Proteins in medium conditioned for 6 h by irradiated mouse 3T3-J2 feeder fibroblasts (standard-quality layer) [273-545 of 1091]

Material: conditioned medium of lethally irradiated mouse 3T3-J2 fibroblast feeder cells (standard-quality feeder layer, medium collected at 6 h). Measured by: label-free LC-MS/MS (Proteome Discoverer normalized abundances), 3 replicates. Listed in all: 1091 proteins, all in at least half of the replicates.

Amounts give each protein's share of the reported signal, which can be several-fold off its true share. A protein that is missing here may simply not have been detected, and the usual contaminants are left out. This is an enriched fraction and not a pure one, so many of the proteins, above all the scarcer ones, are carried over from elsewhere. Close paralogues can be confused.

rank	gene name	description	abundance (%)	detected in	usual location
273	Cav1	Caveolin-1	0.044	3/3	Golgi and cell membrane
274	Hmga2	High mobility group protein HMGI-C	0.044	3/3	nucleus
275	Rps6	Small ribosomal subunit protein eS6	0.043	3/3	cytoplasm and nucleus
276	Rab7a	Ras-related protein Rab-7a	0.043	3/3	cytoplasmic vesicle and phagosome membrane
277	Myl12b	Myosin regulatory light chain 12B	0.043	3/3	
278	Glod4	Glyoxalase domain-containing protein 4	0.043	3/3	mitochondrion
279	Park7	Parkinson disease protein 7 homolog	0.042	3/3	cell membrane and cytoplasm
280	Acly	ATP-citrate synthase	0.042	3/3	cytoplasm and cytosol
281	Srsf2	Serine/arginine-rich splicing factor 2	0.042	3/3	nucleus and nucleoplasm
282	Hmga1	High mobility group protein HMG-I/HMG-Y	0.042	3/3	nucleus and chromosome
283	Gnao1	Guanine nucleotide-binding protein G(o) subunit alpha	0.042	3/3	cell membrane and membrane
284	Dstn	Destrin	0.041	3/3	
285	Col2a1	Collagen alpha-1(II) chain	0.041	3/3	secreted and extracellular space
286	Rars1	Arginine--tRNA ligase, cytoplasmic	0.041	3/3	cytoplasm and cytosol
287	Vldlr	Very low-density lipoprotein receptor	0.041	3/3	membrane and clathrin-coated pit
288	Grn	Progranulin	0.04	3/3	secreted and lysosome
289	St13	Hsc70-interacting protein	0.04	3/3	cytoplasm
290	Hnrnpk	Heterogeneous nuclear ribonucleoprotein K	0.04	3/3	cytoplasm and nucleus
291	Uba1	Ubiquitin-like modifier-activating enzyme 1	0.039	3/3	cytoplasm and mitochondrion
292	Pnp	Purine nucleoside phosphorylase	0.039	3/3	cytoplasm
293	Thbs3	Thrombospondin-3	0.039	3/3	
294	Ddb1	DNA damage-binding protein 1	0.039	3/3	cytoplasm and nucleus
295	Hint1	Adenosine 5'-monophosphoramidase HINT1	0.039	3/3	cytoplasm and nucleus
296	Rpl4	Large ribosomal subunit protein uL4	0.039	3/3	cytoplasm
297	Psma1	Proteasome subunit alpha type-1	0.039	3/3	cytoplasm and nucleus
298	Cdh13	Cadherin-13	0.039	3/3	cell membrane and cytoplasm
299	Phgdh	D-3-phosphoglycerate dehydrogenase	0.039	3/3	
300	Hmgb1	High mobility group protein B1	0.039	3/3	nucleus and cytoplasm
301	Myh10	Myosin-10	0.038	3/3	cell projection and lamellipodium
302	Cdh2	Cadherin-2	0.038	3/3	cell membrane and sarcolemma
303	Fscn1	Fascin	0.038	3/3	cytoplasm and cytosol
304	Cd109	CD109 antigen	0.037	3/3	cell membrane
305	Ap2b1	AP-2 complex subunit beta	0.037	3/3	cell membrane and membrane
306	Slit2	Slit homolog 2 protein	0.037	3/3	secreted
307	Kpnb1	Importin subunit beta-1	0.037	3/3	cytoplasm and nucleus
308	Prdx3	Thioredoxin-dependent peroxide reductase, mitochondrial	0.037	3/3	mitochondrion and cytoplasm
309	Rab1a	Ras-related protein Rab-1A	0.036	3/3	Golgi and endoplasmic reticulum
310	Oaf	Out at first protein homolog	0.036	3/3	
311	Gsta4	Glutathione S-transferase A4	0.036	3/3	cytoplasm
312	Hnrnpa3	Heterogeneous nuclear ribonucleoprotein A3	0.036	3/3	nucleus
313	Ctsa	Lysosomal protective protein	0.036	3/3	lysosome
314	Cs	Citrate synthase, mitochondrial	0.035	3/3	mitochondrion
315	Hspa9	Stress-70 protein, mitochondrial	0.035	3/3	mitochondrion and nucleus
316	Ppic	Peptidyl-prolyl cis-trans isomerase C	0.035	3/3	cytoplasm
317	Arhgdia	Rho GDP-dissociation inhibitor 1	0.035	3/3	cytoplasm
318	Lamp1	Lysosome-associated membrane glycoprotein 1	0.035	3/3	lysosome and endosome membrane
319	Rdx	Radixin	0.035	3/3	cell membrane and cytoplasm
320	Cdc42	Cell division control protein 42 homolog	0.035	3/3	cell membrane and midbody
321	Gstm1	Glutathione S-transferase Mu 1	0.034	3/3	cytoplasm
322	Mtap	S-methyl-5'-thioadenosine phosphorylase	0.034	3/3	cytoplasm and nucleus
323	Rpl13	Large ribosomal subunit protein eL13	0.034	3/3	cytoplasm
324	Prkar1a	cAMP-dependent protein kinase type I-alpha regulatory subunit	0.034	3/3	cell membrane
325	Cct4	T-complex protein 1 subunit delta	0.034	3/3	cytoplasm and melanosome
326	Cct7	T-complex protein 1 subunit eta	0.034	3/3	cytoplasm
327	Steap3	Metalloreductase STEAP3	0.033	3/3	endosome membrane
328	Pkp1	Plakophilin-1	0.033	3/3	nucleus and cytoplasm
329	Ctsz	Cathepsin Z	0.033	3/3	lysosome
330	Gstp1	Glutathione S-transferase P 1	0.033	3/3	cytoplasm and mitochondrion
331	Ppp2r1a	Serine/threonine-protein phosphatase 2A 65 kDa regulatory subunit A alpha isoform	0.033	3/3	cytoplasm and nucleus
332	Eef1g	Elongation factor 1-gamma	0.033	3/3	
333	Sod2	Superoxide dismutase [Mn], mitochondrial	0.032	3/3	mitochondrion
334	Fkbp10	Peptidyl-prolyl cis-trans isomerase FKBP10	0.032	3/3	endoplasmic reticulum
335	Gns	N-acetylglucosamine-6-sulfatase	0.032	3/3	lysosome
336	Matn2	Matrilin-2	0.032	3/3	secreted
337	Basp1	Brain acid soluble protein 1	0.032	3/3	cell membrane and cell projection
338	Arpc2	Actin-related protein 2/3 complex subunit 2	0.032	3/3	cytoplasm and cytoskeleton
339	Rack1	Small ribosomal subunit protein RACK1	0.031	3/3	cell membrane and cytoplasm
340	Prdx5	Peroxiredoxin-5, mitochondrial	0.031	3/3	mitochondrion and cytoplasm
341	Ola1	Obg-like ATPase 1	0.031	3/3	cytoplasm and nucleus
342	C4b	Complement C4-B	0.031	3/3	secreted and cell surface
343	Septin2	Septin-2	0.031	3/3	cytoplasm and cytoskeleton
344	Rps16	Small ribosomal subunit protein uS9	0.031	3/3	cytoplasm and nucleus
345	Rcn3	Reticulocalbin-3	0.031	3/3	endoplasmic reticulum
346	Cct3	T-complex protein 1 subunit gamma	0.03	3/3	cytoplasm
347	Gstm2	Glutathione S-transferase Mu 2	0.03	3/3	cytoplasm
348	Pltp	Phospholipid transfer protein	0.03	3/3	secreted and nucleus
349	Rrbp1	Ribosome-binding protein 1	0.03	3/3	endoplasmic reticulum
350	Actr2	Actin-related protein 2	0.03	3/3	cytoplasm and cytoskeleton
351	Adamts1	A disintegrin and metalloproteinase with thrombospondin motifs 1	0.03	3/3	secreted and extracellular space
352	Rps25	Small ribosomal subunit protein eS25	0.03	3/3	cytoplasm
353	Ahcy	Adenosylhomocysteinase	0.03	3/3	cytoplasm and melanosome
354	Slc3a2	Amino acid transporter heavy chain SLC3A2	0.03	3/3	apical cell membrane and cell membrane
355	Rps20	Small ribosomal subunit protein uS10	0.03	3/3	cytoplasm
356	Akr1a1	Aldo-keto reductase family 1 member A1	0.03	3/3	cytoplasm and cytosol
357	Atic	Bifunctional purine biosynthesis protein ATIC	0.029	3/3	cytoplasm and cytosol
358	Psmd3	26S proteasome non-ATPase regulatory subunit 3	0.029	3/3	
359	Got1	Aspartate aminotransferase, cytoplasmic	0.029	3/3	cytoplasm
360	Tnks1bp1	182 kDa tankyrase-1-binding protein	0.029	3/3	nucleus and cytoplasm
361	Rpl10a	Large ribosomal subunit protein uL1	0.029	3/3	cytoplasm
362	Clta	Clathrin light chain A	0.029	3/3	cytoplasmic vesicle membrane and membrane
363	Rpl14	Large ribosomal subunit protein eL14	0.029	3/3	cytoplasm
364	Tcp1	T-complex protein 1 subunit alpha	0.028	3/3	cytoplasm and cytosol
365	Dpp3	Dipeptidyl peptidase 3	0.028	3/3	cytoplasm and cytosol
366	Ifitm2	Interferon-induced transmembrane protein 2	0.028	3/3	cell membrane and lysosome
367	Pgm1	Phosphoglucomutase-1	0.028	3/3	cytoplasm
368	Ywhah	14-3-3 protein eta	0.028	3/3	cytoplasm
369	Rpl12	Large ribosomal subunit protein uL11	0.028	3/3	cytoplasm
370	Psmb2	Proteasome subunit beta type-2	0.028	3/3	cytoplasm and nucleus
371	Psmd6	26S proteasome non-ATPase regulatory subunit 6	0.027	3/3	
372	Colec12	Collectin-12	0.027	3/3	membrane
373	Rplp0	Large ribosomal subunit protein uL10	0.027	3/3	nucleus and cytoplasm
374	P4ha2	Prolyl 4-hydroxylase subunit alpha-2	0.027	3/3	endoplasmic reticulum
375	Arf3	ADP-ribosylation factor 3	0.027	3/3	Golgi and cytoplasm
376	Ctla2a	Protein CTLA-2-alpha	0.026	3/3	secreted
377	Pcbp1	Poly(rC)-binding protein 1	0.026	3/3	nucleus and cytoplasm
378	Eef1b	Elongation factor 1-beta	0.026	3/3	
379	Ube2n	Ubiquitin-conjugating enzyme E2 N	0.026	3/3	nucleus and cytoplasm
380	Psme1	Proteasome activator complex subunit 1	0.026	3/3	
381	Blvrb	Flavin reductase (NADPH)	0.025	3/3	cytoplasm
382	Cdh11	Cadherin-11	0.025	3/3	cell membrane
383	Emilin1	EMILIN-1	0.025	3/3	secreted and extracellular space
384	Itgb1	Integrin beta-1	0.025	3/3	cell membrane and cell projection
385	Uap1	UDP-N-acetylhexosamine pyrophosphorylase	0.025	3/3	cytoplasm and cytosol
386	Rps14	Small ribosomal subunit protein uS11	0.025	3/3	cytoplasm and nucleus
387	Pik3ip1	Phosphoinositide-3-kinase-interacting protein 1	0.025	3/3	cell membrane
388	Nqo1	NAD(P)H dehydrogenase [quinone] 1	0.025	3/3	cytoplasm and cytosol
389	Sdf4	45 kDa calcium-binding protein	0.024	3/3	Golgi
390	Sumo3	Small ubiquitin-related modifier 3	0.024	3/3	cytoplasm and nucleus
391	Arpc1b	Actin-related protein 2/3 complex subunit 1B	0.024	3/3	cytoplasm and cytoskeleton
392	Dnpep	Aspartyl aminopeptidase	0.024	3/3	cytoplasm
393	Mrc2	C-type mannose receptor 2	0.024	3/3	membrane
394	Xdh	Xanthine dehydrogenase/oxidase	0.024	3/3	cytoplasm and peroxisome
395	Aars1	Alanine--tRNA ligase, cytoplasmic	0.023	3/3	cytoplasm and nucleus
396	Arcn1	Coatomer subunit delta	0.023	3/3	cytoplasm and Golgi
397	Rhoa	Transforming protein RhoA	0.023	3/3	cell membrane and cytoplasm
398	Dld	Dihydrolipoyl dehydrogenase, mitochondrial	0.023	3/3	mitochondrion and nucleus
399	Lap3	Cytosol aminopeptidase	0.023	3/3	cytoplasm
400	Fgfr1	Fibroblast growth factor receptor 1	0.023	3/3	cell membrane and nucleus
401	Nudc	Nuclear migration protein nudC	0.023	3/3	cytoplasm and cytoskeleton
402	Gars1	Glycine--tRNA ligase	0.023	3/3	cytoplasm and mitochondrion
403	Capg	Macrophage-capping protein	0.023	3/3	nucleus and cytoplasm
404	Xpnpep1	Xaa-Pro aminopeptidase 1	0.023	3/3	cytoplasm and cytosol
405	Psma4	Proteasome subunit alpha type-4	0.023	3/3	cytoplasm and nucleus
406	Hnrnpa1	Heterogeneous nuclear ribonucleoprotein A1	0.022	3/3	nucleus and cytoplasm
407	Hnrnpu	Heterogeneous nuclear ribonucleoprotein U	0.022	3/3	nucleus and chromosome
408	Timp1	Metalloproteinase inhibitor 1	0.022	3/3	secreted
409	Esd	S-formylglutathione hydrolase	0.022	3/3	cytoplasm and cytoplasmic vesicle
410	Psmb1	Proteasome subunit beta type-1	0.022	3/3	cytoplasm and nucleus
411	Prep	Prolyl endopeptidase	0.022	3/3	cytoplasm
412	Kars1	Lysine--tRNA ligase	0.022	3/3	cytoplasm and cytosol
413	Thop1	Thimet oligopeptidase	0.022	3/3	cytoplasm
414	Cpq	Carboxypeptidase Q	0.022	3/3	endoplasmic reticulum and Golgi
415	Ugdh	UDP-glucose 6-dehydrogenase	0.022	3/3	
416	Cct6a	T-complex protein 1 subunit zeta	0.022	3/3	cytoplasm
417	Rpl3	Large ribosomal subunit protein uL3	0.022	3/3	nucleus and nucleolus
418	Rps5	Small ribosomal subunit protein uS7	0.022	3/3	cytoplasm and nucleus
419	Apex1	DNA repair nuclease/redox regulator APEX1	0.021	3/3	nucleus and nucleolus
420	Txndc5	Thioredoxin domain-containing protein 5	0.021	3/3	endoplasmic reticulum
421	Usp5	Ubiquitin carboxyl-terminal hydrolase 5	0.021	3/3	cytoplasm and stress granule
422	Ddx39b	Spliceosome RNA helicase Ddx39b	0.021	3/3	nucleus and cytoplasm
423	Psma5	Proteasome subunit alpha type-5	0.021	3/3	cytoplasm and nucleus
424	Gnai2	Guanine nucleotide-binding protein G(i) subunit alpha-2	0.021	3/3	cytoplasm and cytoskeleton
425	Csrp1	Cysteine and glycine-rich protein 1	0.021	3/3	nucleus
426	Glo1	Lactoylglutathione lyase	0.021	3/3	
427	Ifi204	Interferon-activable protein 204	0.021	3/3	nucleus and nucleolus
428	Psmd13	26S proteasome non-ATPase regulatory subunit 13	0.021	3/3	
429	Ckap4	Cytoskeleton-associated protein 4	0.021	3/3	endoplasmic reticulum and cell membrane
430	Tmem106b	Transmembrane protein 106B	0.02	3/3	late endosome membrane and lysosome
431	Ppid	Peptidyl-prolyl cis-trans isomerase D	0.02	3/3	cytoplasm and nucleus
432	Fkbp9	Peptidyl-prolyl cis-trans isomerase FKBP9	0.02	3/3	endoplasmic reticulum
433	Angpt1	Angiopoietin-1	0.02	3/3	secreted
434	Epb41l2	Band 4.1-like protein 2	0.02	3/3	cytoplasm and cytoskeleton
435	Aqp1	Aquaporin-1	0.02	3/3	cell membrane
436	Atp6v1c1	V-type proton ATPase subunit C 1	0.02	3/3	cytoplasmic vesicle and secretory vesicle
437	Septin9	Septin-9	0.02	3/3	cytoplasm and cytoskeleton
438	Map4	Microtubule-associated protein 4	0.02	3/3	cytoplasm and cytoskeleton
439	Eif2s1	Eukaryotic translation initiation factor 2 subunit 1	0.02	3/3	cytoplasm and stress granule
440	Rpl17	Large ribosomal subunit protein uL22	0.02	3/3	cytoplasm
441	Myadm	Myeloid-associated differentiation marker	0.02	3/3	membrane
442	Pcna	Proliferating cell nuclear antigen	0.02	3/3	nucleus
443	Lxn	Latexin	0.02	3/3	cytoplasm
444	Olfml2b	Olfactomedin-like protein 2B	0.019	3/3	secreted
445	Gng12	Guanine nucleotide-binding protein G(I)/G(S)/G(O) subunit gamma-12	0.019	3/3	cell membrane
446	Slit3	Slit homolog 3 protein	0.019	3/3	secreted
447	Serbp1	SERPINE1 mRNA-binding protein 1	0.019	3/3	cytoplasm and nucleus
448	Vps35	Vacuolar protein sorting-associated protein 35	0.019	3/3	cytoplasm and membrane
449	Rpl19	Large ribosomal subunit protein eL19	0.019	3/3	cytoplasm
450	Trim28	Transcription intermediary factor 1-beta	0.019	3/3	nucleus
451	Ext1	Exostosin-1	0.019	3/3	Golgi and endoplasmic reticulum
452	Psat1	Phosphoserine aminotransferase	0.019	3/3	
453	Tln1	Talin-1	0.019	3/3	cell projection and ruffle membrane
454	Otub1	Ubiquitin thioesterase OTUB1	0.019	3/3	cytoplasm
455	Rpl27a	Large ribosomal subunit protein uL15	0.019	3/3	cytoplasm
456	Rpl5	Large ribosomal subunit protein uL18	0.019	3/3	cytoplasm and nucleus
457	Cd248	Endosialin	0.018	3/3	membrane
458	Pgls	6-phosphogluconolactonase	0.018	3/3	cytoplasm
459	Nucb2	Nucleobindin-2	0.018	3/3	cytoplasm and perikaryon
460	Rps19	Small ribosomal subunit protein eS19	0.018	3/3	cytoplasm and nucleus
461	Ptk7	Inactive tyrosine-protein kinase 7	0.018	3/3	membrane and cell junction
462	Loxl1	Lysyl oxidase homolog 1	0.018	3/3	secreted and extracellular space
463	Sfpq	Splicing factor, proline- and glutamine-rich	0.018	3/3	nucleus and cytoplasm
464	Pa2g4	Proliferation-associated protein 2G4	0.018	3/3	cytoplasm and nucleus
465	Rbm3	RNA-binding protein 3	0.018	3/3	nucleus and cytoplasm
466	Psmb5	Proteasome subunit beta type-5	0.018	3/3	cytoplasm and nucleus
467	Taldo1	Transaldolase	0.018	3/3	nucleus and cytoplasm
468	Ppp1r12a	Protein phosphatase 1 regulatory subunit 12A	0.018	3/3	cytoplasm and cytoskeleton
469	Oat	Ornithine aminotransferase, mitochondrial	0.018	3/3	mitochondrion
470	Psmb6	Proteasome subunit beta type-6	0.018	3/3	cytoplasm and nucleus
471	Bzw1	eIF5-mimic protein 2	0.018	3/3	
472	Cndp2	Cytosolic non-specific dipeptidase	0.018	3/3	cytoplasm
473	Eci1	Enoyl-CoA delta isomerase 1, mitochondrial	0.018	3/3	mitochondrion
474	Igf2r	Cation-independent mannose-6-phosphate receptor	0.018	3/3	Golgi and endosome membrane
475	H1-3	Histone H1.3	0.018	3/3	nucleus and chromosome
476	Eif3e	Eukaryotic translation initiation factor 3 subunit E	0.018	3/3	cytoplasm and nucleus
477	Pls3	Plastin-3	0.017	3/3	cytoplasm
478	Rad23b	UV excision repair protein RAD23 homolog B	0.017	3/3	nucleus and cytoplasm
479	Psma6	Proteasome subunit alpha type-6	0.017	3/3	cytoplasm and nucleus
480	Vat1	Synaptic vesicle membrane protein VAT-1 homolog	0.017	3/3	cytoplasm and mitochondrion
481	Serpine1	Plasminogen activator inhibitor 1	0.017	2/3	secreted
482	Rbmxl1	RNA binding motif protein, X-linked-like-1	0.017	3/3	nucleus
483	Nucks1	Nuclear ubiquitous casein and cyclin-dependent kinase substrate 1	0.017	3/3	nucleus and chromosome
484	Arpc4	Actin-related protein 2/3 complex subunit 4	0.017	3/3	cytoplasm and cytoskeleton
485	Csf1	Macrophage colony-stimulating factor 1	0.017	3/3	cell membrane and secreted
486	Clic1	Chloride intracellular channel protein 1	0.017	3/3	nucleus and cytoplasm
487	Fus	RNA-binding protein FUS	0.017	3/3	nucleus
488	Pdcd5	Programmed cell death protein 5	0.016	3/3	
489	Selenop	Selenoprotein P	0.016	3/3	secreted
490	Cct5	T-complex protein 1 subunit epsilon	0.016	3/3	cytoplasm and cytoskeleton
491	Rpl27	Large ribosomal subunit protein eL27	0.016	3/3	cytoplasm and cytosol
492	Dpp7	Dipeptidyl peptidase 2	0.016	3/3	lysosome and cytoplasmic vesicle
493	Ltbp1	Latent-transforming growth factor beta-binding protein 1	0.016	3/3	secreted and extracellular space
494	Mtpn	Myotrophin	0.016	3/3	cytoplasm and nucleus
495	H2-D1	H-2 class I histocompatibility antigen, D-B alpha chain	0.016	3/3	membrane
496	Psmb3	Proteasome subunit beta type-3	0.016	3/3	cytoplasm and nucleus
497	Capn2	Calpain-2 catalytic subunit	0.016	3/3	cytoplasm and cell membrane
498	Rps28	Small ribosomal subunit protein eS28	0.016	3/3	cytoplasm and cytosol
499	Copa	Coatomer subunit alpha	0.016	3/3	cytoplasm and Golgi
500	Cttn	Src substrate cortactin	0.016	3/3	cytoplasm and cytoskeleton
501	Nenf	Neudesin	0.016	3/3	secreted and extracellular space
502	Vdac1	Non-selective voltage-gated ion channel VDAC1	0.016	3/3	mitochondrion and cell membrane
503	Hspa13	Heat shock 70 kDa protein 13	0.016	3/3	microsome and endoplasmic reticulum
504	Glrx3	Glutaredoxin-3	0.016	3/3	cytoplasm and cytosol
505	Adamts2	A disintegrin and metalloproteinase with thrombospondin motifs 2	0.016	3/3	secreted and extracellular space
506	Snd1	Staphylococcal nuclease domain-containing protein 1	0.015	3/3	cytoplasm and nucleus
507	Eif3l	Eukaryotic translation initiation factor 3 subunit L	0.015	3/3	cytoplasm
508	Ltbp2	Latent-transforming growth factor beta-binding protein 2	0.015	3/3	secreted and extracellular space
509	Pam	Peptidyl-glycine alpha-amidating monooxygenase	0.015	3/3	cytoplasmic vesicle and secretory vesicle membrane
510	Vasn	Vasorin	0.015	3/3	membrane
511	Hars1	Histidine--tRNA ligase, cytoplasmic	0.015	3/3	cytoplasm
512	Eif3a	Eukaryotic translation initiation factor 3 subunit A	0.015	3/3	cytoplasm and cytoskeleton
513	Rpl28	Large ribosomal subunit protein eL28	0.015	3/3	cytoplasm
514	Ranbp1	Ran-specific GTPase-activating protein	0.015	3/3	
515	Ass1	Argininosuccinate synthase	0.015	3/3	cytoplasm and cytosol
516	Txnrd1	Thioredoxin reductase 1, cytoplasmic	0.015	3/3	cytoplasm
517	Rab5c	Ras-related protein Rab-5C	0.015	3/3	cell membrane and early endosome membrane
518	Rpl31	Large ribosomal subunit protein eL31	0.015	3/3	cytoplasm
519	Gas1	Growth arrest-specific protein 1	0.015	3/3	cell membrane
520	Il1rap	Interleukin-1 receptor accessory protein	0.015	3/3	cell membrane and secreted
521	Cdc37	Hsp90 co-chaperone Cdc37	0.015	3/3	cytoplasm
522	Eprs1	Bifunctional glutamate/proline--tRNA ligase	0.015	3/3	cytoplasm and cytosol
523	Hnrnpd	Heterogeneous nuclear ribonucleoprotein D0	0.015	3/3	nucleus and cytoplasm
524	Ccl7	C-C motif chemokine 7	0.015	3/3	secreted
525	Sumo2	Small ubiquitin-related modifier 2	0.015	3/3	nucleus and pml body
526	Dag1	Dystroglycan 1	0.015	3/3	secreted and extracellular space
527	Rps26	Small ribosomal subunit protein eS26	0.014	3/3	cytoplasm and cytosol
528	Ruvbl2	RuvB-like 2	0.014	3/3	nucleus and nucleoplasm
529	Nptn	Neuroplastin	0.014	3/3	cell membrane and postsynaptic density
530	Cycs	Cytochrome c, somatic	0.014	3/3	mitochondrion
531	Rps15a	Small ribosomal subunit protein uS8	0.014	3/3	cytoplasm and nucleus
532	Rpl13a	Large ribosomal subunit protein uL13	0.014	3/3	cytoplasm
533	Sparcl1	SPARC-like protein 1	0.014	3/3	secreted and extracellular space
534	Ube2l3	Ubiquitin-conjugating enzyme E2 L3	0.014	3/3	nucleus and cytoplasm
535	Ptges3	Prostaglandin E synthase 3	0.014	2/3	cytoplasm
536	Rcn2	Reticulocalbin-2	0.014	3/3	endoplasmic reticulum
537	Myh14	Myosin-14	0.014	2/3	
538	Aga	N(4)-(beta-N-acetylglucosaminyl)-L-asparaginase	0.014	3/3	lysosome
539	Septin11	Septin-11	0.014	3/3	cytoplasm and cytoskeleton
540	Psmb7	Proteasome subunit beta type-7	0.014	3/3	cytoplasm and nucleus
541	Eif1a	Eukaryotic translation initiation factor 1A	0.014	3/3	cytoplasm
542	Cpped1	Serine/threonine-protein phosphatase CPPED1	0.014	3/3	cytoplasm
543	Oxct1	Succinyl-CoA:3-ketoacid coenzyme A transferase 1, mitochondrial	0.014	3/3	mitochondrion
544	Fh	Fumarate hydratase, mitochondrial	0.014	3/3	mitochondrion and cytoplasm
545	Psmb4	Proteasome subunit beta type-4	0.014	3/3	cytoplasm and nucleus